PS 18:2_20:0

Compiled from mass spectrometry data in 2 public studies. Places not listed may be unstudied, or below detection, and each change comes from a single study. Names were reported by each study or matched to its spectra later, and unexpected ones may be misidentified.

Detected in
- tongue (Homo sapiens); 1 study
- blood serum (Macaca fascicularis); 1 study
- hepatic portal vein serum (Macaca fascicularis); 1 study